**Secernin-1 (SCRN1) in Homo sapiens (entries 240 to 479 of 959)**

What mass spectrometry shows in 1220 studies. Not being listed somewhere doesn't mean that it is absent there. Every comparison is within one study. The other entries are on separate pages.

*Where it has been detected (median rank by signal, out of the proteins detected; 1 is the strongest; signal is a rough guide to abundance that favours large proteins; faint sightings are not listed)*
anterior lens capsule  rank 1000 of 5500 (1 study)
HPNE cells  rank 960 of 4900 (1 study)
dental pulp stem cells  rank 910 of 4400 (1 study)
placenta barrier model  rank 1200 of 7000 (1 study)
AC16 cells  rank 1100 of 6500 (2 studies, 990 to 1200)
AC16 cells (Homo sapiens with Severe acute respiratory syndrome coronavirus 2)  rank 910 of 4400 (1 study)
SUIT-2 cells  rank 660 of 2300 (2 studies, 600 to 720)
cancer cell lines  rank 1200 of 6900 (2 studies, 830 to 1500)
thoracic aorta  rank 1100 of 6800 (1 study)
LN-229 cells  rank 620 of 2000 (2 studies, 560 to 670)
cultured adipocytes  rank 1100 of 6000 (1 study)
brain parenchyma  rank 330 of 570 (1 study)
dermal lymphatic endothelial cells  rank 950 of 4600 (1 study)
HFF-1 cells (Homo sapiens with Monkeypox virus)  rank 770 of 3000 (1 study)
lentoid bodies  rank 1300 of 8700 (1 study)
T24 cells  rank 930 of 4400 (4 studies, 390 to 1300)
aortic smooth muscle cells  rank 1000 of 5300 (1 study)
WI-38 cells  rank 710 of 2500 (1 study)
Caco-2 cells (Homo sapiens with Severe acute respiratory syndrome coronavirus 2)  rank 1000 of 5100 (4 studies, 720 to 1200)
naive pluripotent stem cells  rank 940 of 4300 (1 study)
iPSC-derived endothelial cells  rank 1200 of 6700 (1 study)
A549 cells (Homo sapiens with Severe acute respiratory syndrome coronavirus 2)  rank 960 of 4500 (3 studies, 960 to 1700)
head and neck squamous cell carcinoma tumor  rank 1400 of 9200 (1 study)
U-87 MG cells  rank 1000 of 5200 (4 studies, 770 to 2000)
myotubes  rank 850 of 3500 (2 studies, 570 to 1100)
NCH82 cells  rank 740 of 2600 (1 study)
endometrium  rank 910 of 4000 (1 study)
dermal fibroblasts  rank 1100 of 5300 (10 studies, middle half 920 to 1300)
kidney organoids  rank 900 of 3800 (2 studies, 570 to 1200)
OVSAHO cells  rank 1000 of 5000 (1 study)
NCI-H1975 cells  rank 1100 of 5500 (2 studies, 910 to 1200)
H1792 cells  rank 780 of 2900 (1 study)
PL45 cells  rank 730 of 2500 (1 study)
SCC61 cells  rank 840 of 3300 (1 study)
RPTEC/TERT1 cells  rank 850 of 3300 (2 studies, 810 to 890)
ACHN cells  rank 870 of 3400 (1 study)
exocrine pancreas  rank 1100 of 5800 (2 studies, 1100 to 1200)
kidney tubulointerstitium  rank 1200 of 6800 (1 study)
GAMG cells  rank 1200 of 7000 (2 studies, 610 to 1900)
MKL-1 cells (Homo sapiens with Merkel cell polyomavirus)  rank 930 of 3900 (1 study)
NB1 cells  rank 1400 of 8300 (2 studies, 1300 to 1400)
endothelial cells  rank 980 of 4300 (1 study)
SK-HEP-1 cells  rank 900 of 3600 (1 study)
Ramos cells  rank 1000 of 4500 (5 studies, 900 to 2500)
NCI-H838 cells  rank 840 of 3100 (1 study)
chronic lymphocytic leukemia cells  rank 920 of 3800 (3 studies, 870 to 1100)
Patu-T cells  rank 790 of 2800 (1 study)
luminal progenitor cells  rank 1200 of 5800 (1 study)
skin fibroblasts  rank 980 of 4300 (8 studies, middle half 700 to 1300)
WPMY-1 cells  rank 840 of 3100 (1 study)
glioblastoma stem cells  rank 880 of 3400 (1 study)
NCI-H2030 cells  rank 1100 of 5600 (2 studies, 1100 to 1200)
cortical plate  rank 770 of 2600 (1 study)
HT-1080 cells  rank 1100 of 5000 (5 studies, 500 to 1800)
Capan-2 cells  rank 750 of 2400 (3 studies, 700 to 850)
DKFZ-BT66 cells  rank 1200 of 5700 (1 study)
A2780 cells  rank 1200 of 6100 (4 studies, 970 to 2700)
femoral artery  rank 930 of 3600 (1 study)
foreskin fibroblasts  rank 840 of 3000 (3 studies, 740 to 1400)
vestibular schwannoma  rank 360 of 530 (1 study)
iPSC-derived cardiac cells  rank 1300 of 6800 (1 study)
GSC456 glioblastoma stem cells  rank 1300 of 7000 (1 study)
myoblasts  rank 800 of 2700 (2 studies, 600 to 1000)
SK-MEL-147 cells  rank 1400 of 8000 (1 study)
seminal vesicle  rank 660 of 1800 (1 study)
iris  rank 820 of 2800 (1 study)
HPAC cells  rank 770 of 2400 (3 studies, 730 to 790)
brown adipocytes  rank 870 of 3100 (1 study)
VL-17A cells  rank 1200 of 6100 (1 study)
bronchoalveolar lavage fluid  rank 590 of 1400 (2 studies, 510 to 660)
HAP1 cells  rank 1300 of 7100 (11 studies, middle half 1000 to 1700)
iPSC-derived microglia  rank 1300 of 6500 (3 studies, 1300 to 1400)
HPAF-II cells  rank 830 of 2700 (3 studies, 730 to 860)
Caco-2 cells  rank 1100 of 4500 (5 studies, 920 to 1600)
cartilage chondrocytes  rank 890 of 3100 (1 study)
OKF6/TERT1 cells  rank 1000 of 4100 (1 study)
epiretinal membrane  rank 540 of 1200 (1 study)
Tig120 fibroblasts  rank 950 of 3500 (1 study)
SCaBER cells  rank 1200 of 5400 (1 study)
NCI-H1650 cells  rank 940 of 3300 (1 study)
A431 cells  rank 1300 of 6200 (4 studies, 1200 to 2500)
A549 cells (Homo sapiens with Influenza A virus)  rank 1400 of 7100 (4 studies, 1300 to 3200)
tear fluid and conjunctival cells  rank 540 of 1100 (1 study)
ECRF24 cells  rank 940 of 3300 (1 study)
H292 cells  rank 670 of 1700 (1 study)
OE33 cells  rank 1100 of 4600 (2 studies, 700 to 1500)
A549 cells  rank 1300 of 6300 (28 studies, middle half 980 to 1500)
mesenchymal stem cells  rank 1300 of 6300 (3 studies, 720 to 1500)
LS180 cells  rank 1700 of 11000 (1 study)
tumor interstitial fluid  rank 780 of 2200 (1 study)
astrocytes (Homo sapiens with Severe acute respiratory syndrome coronavirus 2)  rank 1200 of 5600 (1 study)
C3A cells  rank 970 of 3400 (1 study)
fibroblasts  rank 1400 of 6800 (5 studies, 720 to 3100)
HPDE cells  rank 830 of 2500 (1 study)
IGROV1 cells  rank 1200 of 5200 (1 study)
olfactory neuroepithelial cells  rank 890 of 2900 (1 study)
HEK293A cells  rank 1100 of 4400 (1 study)
MCF-7 cells  rank 1100 of 4600 (33 studies, middle half 930 to 2100)
BEAS-2B cells  rank 1200 of 5100 (2 studies, 1000 to 1400)
mesangial cells  rank 1400 of 6800 (1 study)
iPSC-derived midbrain progenitor cells  rank 1400 of 6700 (1 study)
placenta  rank 840 of 2500 (1 study)
A1847 cells  rank 1100 of 4400 (1 study)
SK-N-BE(2) cells (Homo sapiens with Human alphaherpesvirus 3)  rank 1300 of 5600 (1 study)
organotypic epidermis  rank 1400 of 6700 (1 study)
trophectoderm-like cells  rank 1600 of 8600 (1 study)
MCF7 and T47D cells  rank 1400 of 7400 (1 study)
CHME3 cells  rank 1000 of 3800 (1 study)
cerebrospinal fluid  rank 540 of 1000 (2 studies, 480 to 600)
oral squamous cell carcinoma tissue  rank 700 of 1700 (1 study)
MDA-MB-231 cells  rank 1100 of 4100 (38 studies, middle half 800 to 1500)
H9 embryonic stem cells  rank 1100 of 4600 (1 study)
embryoid bodies  rank 1400 of 7200 (1 study)
teratoma  rank 1000 of 3400 (1 study)
CHLA-266 cells  rank 900 of 2700 (1 study)
Ishikawa cells  rank 1300 of 5400 (2 studies, 1100 to 1400)
MDA-MB-415 cells  rank 1100 of 4000 (1 study)
urinary bladder  rank 950 of 3100 (2 studies, 940 to 960)
CFPAC-1 cells  rank 800 of 2200 (2 studies, 740 to 870)
BxPC-3 cells  rank 1000 of 3300 (3 studies, 1000 to 1200)
patient-derived tumoroids  rank 1400 of 6600 (1 study)
HFFF-TERT fibroblasts (Homo sapiens with human cytomegalovirus)  rank 1300 of 5800 (1 study)
exocrine pancreas parenchyma  rank 860 of 2500 (1 study)
pancreatic tumor  rank 1200 of 5100 (4 studies, 1100 to 2800)
ocular surface  rank 700 of 1600 (1 study)
N/TERT keratinocytes  rank 1200 of 4700 (1 study)
umbilical vein endothelial cells  rank 1100 of 4100 (6 studies, 940 to 3500)
RH36 cells  rank 1100 of 4300 (1 study)
KG-1a cells  rank 1400 of 6000 (1 study)
UM-UC-3 cells  rank 1100 of 4100 (2 studies, 780 to 1500)
testicular peritubular cells  rank 900 of 2600 (2 studies, 410 to 1400)
AsPC-1 cells  rank 1100 of 4000 (3 studies, 630 to 1300)
iPSC-derived cardiomyocytes  rank 1400 of 6100 (6 studies, 690 to 2200)
prostate  rank 900 of 2500 (3 studies, 610 to 1900)
A549-ACE2 cells (Homo sapiens with Severe acute respiratory syndrome-related coronavirus)  rank 1300 of 5700 (1 study)
H1688 cells  rank 830 of 2200 (1 study)
B cells  rank 1200 of 4900 (2 studies, 670 to 1800)
pancreatic duct-like organoids  rank 1300 of 5200 (2 studies, 870 to 1700)
cardiac fibroblasts  rank 1000 of 3200 (2 studies)
craniopharyngioma  rank 1100 of 3600 (1 study)
SNU-C5 cells (Homo sapiens with Escherichia coli)  rank 1700 of 9100 (1 study)
bone marrow mesenchymal stromal cells  rank 1300 of 4800 (2 studies, 870 to 1600)
Caki-1 cells  rank 870 of 2300 (2 studies, 720 to 1000)
pancreas  rank 1200 of 4500 (5 studies, 830 to 1700)
CHP-212 cells  rank 800 of 1900 (1 study)
OECM-1 cells  rank 1500 of 6700 (1 study)
SNU-C5 cells  rank 1600 of 8000 (1 study)
lymph node perfusate  rank 710 of 1500 (1 study)
internal thoracic artery endothelial cells  rank 1000 of 3000 (1 study)
coronary artery endothelial cells  rank 1200 of 3900 (4 studies, 1000 to 1400)
SK-BR-3 cells  rank 1400 of 5600 (3 studies, 630 to 1500)
HMy2.C1R cells  rank 1600 of 7700 (1 study)
NCI-H1568 cells  rank 1600 of 7200 (1 study)
QBI-293 cells  rank 1600 of 7000 (1 study)
PC-3 cells  rank 1400 of 5800 (10 studies, middle half 1100 to 1600)
dermal microvascular endothelial cells  rank 1500 of 6700 (2 studies, 1400 to 1700)
keratinocytes  rank 1200 of 4100 (6 studies, 740 to 1700)
myoblasts (Homo sapiens with Zika virus)  rank 1100 of 3300 (1 study)
2-cell embryo  rank 1500 of 6100 (1 study)
HepAD38 cells  rank 1300 of 4400 (1 study)
HMC3 cells  rank 1700 of 8100 (2 studies, 580 to 2800)
hTERT-BJ-5ta fibroblasts  rank 920 of 2300 (1 study)
HFFF-TERT fibroblasts (Homo sapiens with Human betaherpesvirus 5)  rank 1600 of 7000 (2 studies, 700 to 2500)
KBM-7 cells  rank 1700 of 7500 (1 study)
lung  rank 1200 of 4000 (8 studies, middle half 930 to 1300)
glomeruli  rank 1200 of 3800 (2 studies, 940 to 1400)
Hs 578T cells  rank 1400 of 5600 (2 studies, 690 to 2200)
intrahepatic cholangiocarcinoma cell lines  rank 1000 of 2700 (1 study)
Calu-3 cells  rank 1700 of 7400 (2 studies, 900 to 2400)
synovial membrane  rank 1600 of 7000 (1 study)
peripheral blood mononuclear cells  rank 1500 of 6100 (4 studies, 1100 to 3200)
PNT1A cells  rank 1400 of 5300 (1 study)
MRC-5 cells  rank 1300 of 4700 (2 studies, 610 to 2100)
semen  rank 830 of 1800 (1 study)
glioblastoma primary cells  rank 1100 of 3200 (1 study)
left atrium  rank 1400 of 5300 (1 study)
embryonic stem cells  rank 1700 of 7200 (5 studies, 1200 to 3200)
HCT116 cells  rank 1400 of 5300 (33 studies, middle half 1300 to 2000)
thymus  rank 1100 of 3100 (1 study)
786-O cells  rank 870 of 1900 (2 studies, 650 to 1100)
limbal epithelial stem cells  rank 1300 of 4100 (1 study)
epidermis of skin equivalent  rank 1200 of 3700 (1 study)
microglia  rank 1700 of 7200 (1 study)
H1975 cells  rank 1100 of 3000 (1 study)
cancer-associated fibroblasts  rank 1600 of 6700 (2 studies, 1400 to 1900)
ARPE-19 cells  rank 1600 of 6600 (2 studies, 1600 to 1700)
Huh7 cells (Homo sapiens with SARS coronavirus)  rank 1600 of 6500 (1 study)
olfactory mucosa  rank 1200 of 3300 (1 study)
3D intestinal model (Homo sapiens with Entamoeba histolytica)  rank 710 of 1200 (1 study)
right atrium  rank 1500 of 5200 (2 studies)
Huh7 cells  rank 1700 of 7200 (11 studies, middle half 1400 to 2400)
SKM-1 cells  rank 1600 of 6000 (1 study)
MDA-MB-231-LM2 cells  rank 1500 of 5600 (1 study)
colon cancer cells  rank 1600 of 6100 (1 study)
astrocytes (Homo sapiens with Human immunodeficiency virus 1 with Severe acute respiratory syndrome coronavirus 2)  rank 1500 of 5600 (1 study)
A549 cells (Homo sapiens with Influenza B virus)  rank 1500 of 5300 (1 study)
MDA-MB-436 cells  rank 830 of 1600 (1 study)
liver metastasis  rank 1700 of 7000 (1 study)
Ewing sarcoma xenograft tumors (Homo sapiens with Mus musculus)  rank 1500 of 5600 (1 study)
SK-MEL-2 cells  rank 1700 of 6600 (1 study)
RD cells (Homo sapiens with Enterovirus A71)  rank 1100 of 2600 (1 study)
adrenal medulla  rank 1000 of 2400 (1 study)
skeletal muscle organoids  rank 630 of 920 (1 study)
SD-1 cells  rank 1600 of 5700 (1 study)
aortic endothelial cells  rank 1600 of 6100 (2 studies, 1400 to 1900)
tonsil  rank 1200 of 3600 (2 studies, 1200 to 1300)
oral squamous cell carcinoma  rank 1400 of 4600 (1 study)
A431/CCKBR cells  rank 1200 of 3500 (1 study)
SUM159PT cells  rank 1600 of 5600 (5 studies, 1300 to 4300)
glomerulus  rank 1100 of 2900 (2 studies, 1100 to 1200)
HaCaT cells  rank 1300 of 3900 (7 studies, 550 to 1700)
T47D cells  rank 1400 of 4300 (8 studies, middle half 830 to 1500)
SET-2 cells  rank 1600 of 5900 (1 study)
BT-549 cells  rank 1600 of 5900 (4 studies, 880 to 2200)
3D intestinal model  rank 690 of 1100 (1 study)
epithelial cells  rank 1100 of 2900 (1 study)
BeWo b30 cells  rank 1200 of 3300 (1 study)
DLD-1 cells  rank 1400 of 4200 (8 studies, middle half 1300 to 1600)
K029A cells  rank 1700 of 6600 (1 study)
blood platelets  rank 1300 of 3700 (2 studies, 1200 to 1400)
HSMM-C3 cells  rank 1400 of 4100 (1 study)
ChiPS4 cells  rank 1300 of 3900 (1 study)
OMM2.5 cells  rank 1200 of 3400 (1 study)
subcutaneous adipose tissue  rank 1300 of 3600 (2 studies, 990 to 1600)
dermal interstitial fluid  rank 770 of 1300 (1 study)
bone marrow stromal cells  rank 1100 of 2800 (2 studies, 890 to 1400)
HaCaT cells (Homo sapiens with Human alphaherpesvirus 1)  rank 1600 of 5800 (1 study)
hepatic stellate cells  rank 1700 of 6400 (1 study)
HepG2 cells  rank 1700 of 5800 (21 studies, middle half 1000 to 2000)
adrenal gland  rank 1700 of 6300 (3 studies, 1300 to 2600)
OCI-AML5 cells  rank 1700 of 5900 (1 study)
gingival fibroblasts (Homo sapiens with Human alphaherpesvirus 1)  rank 1600 of 5200 (1 study)
honeycomb cyst airway  rank 1300 of 3500 (1 study)
SU.86.86 cells  rank 2000 of 7900 (1 study)
bronchial epithelial cells (Homo sapiens with Severe acute respiratory syndrome coronavirus 2)  rank 1600 of 5400 (1 study)
nasal secretions  rank 820 of 1400 (1 study)
right atrial appendage  rank 1400 of 3900 (1 study)
sonicate fluid  rank 700 of 1000 (1 study)
OV81.2 cells  rank 1900 of 7200 (1 study)
mammary xenograft tumor (Homo sapiens with Mus musculus)  rank 2000 of 8100 (1 study)